## Ulk1, Serine/threonine-protein kinase, Rattus norvegicus

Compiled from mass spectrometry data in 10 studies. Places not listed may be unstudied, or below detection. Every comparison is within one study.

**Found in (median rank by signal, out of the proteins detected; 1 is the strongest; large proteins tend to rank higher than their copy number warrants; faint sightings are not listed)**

* frontal cortex; rank 2900 of 6700 (1 study)
* heart; rank 3300 of 6500 (2 studies, 3200 to 3400)
* PC12 cells; rank 2600 of 3900 (1 study)
* hippocampus; rank 4400 of 8500 (2 studies, 4000 to 4800)
* cultured neuronal cells; rank 4300 of 6300 (1 study)
* INS-1E cells; rank 7000 of 10000 (1 study)

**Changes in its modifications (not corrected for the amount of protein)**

* S450 phosphorylation (D3ZMG0): DNP vs untreated — differentiated rat L6 myotubes — 1.7× lower (n=4)
* S450 phosphorylation (D3ZMG0): hyperosmotic stress vs untreated — differentiated rat L6 myotubes — 2.2× higher (n=3)
* S467 phosphorylation (D3ZMG0): DNP vs untreated — differentiated rat L6 myotubes — 2.4× higher (n=4)
* S469 phosphorylation (D3ZMG0): DNP vs untreated — differentiated rat L6 myotubes — 2.1× higher (n=4)
* S614 phosphorylation (D3ZMG0): cyclosporine A (3 days) vs saline vehicle — kidney of Wistar rats — 2.1× higher (n=4)
* S614 phosphorylation (D3ZMG0): cyclosporine A (3 weeks) vs saline vehicle — kidney of Wistar rats — 1.9× higher (n=4)
* S637 phosphorylation (D3ZMG0): DNP vs untreated — differentiated rat L6 myotubes — 3.5× higher (n=4)
* S637 phosphorylation (D3ZMG0): aripiprazole vs untreated — differentiated rat L6 myotubes — 3.8× higher (n=4)
* S637 phosphorylation (D3ZMG0): hyperosmotic stress vs untreated — differentiated rat L6 myotubes — 4.9× higher (n=3)
* S640 phosphorylation (D3ZMG0): DNP vs untreated — differentiated rat L6 myotubes — 3.5× higher (n=4)
* S640 phosphorylation (D3ZMG0): aripiprazole vs untreated — differentiated rat L6 myotubes — 4.4× higher (n=4)
* S713 phosphorylation (D3ZMG0): hyperosmotic stress vs untreated — differentiated rat L6 myotubes — 1.8× lower (n=3)
* S715 phosphorylation (D3ZMG0): TPA vs untreated — differentiated rat L6 myotubes — 4.2× lower (n=3)
* S718 phosphorylation (D3ZMG0): DNP vs untreated — differentiated rat L6 myotubes — 1.9× higher (n=4)
* S718 phosphorylation (D3ZMG0): aripiprazole vs untreated — differentiated rat L6 myotubes — 2.4× higher (n=4)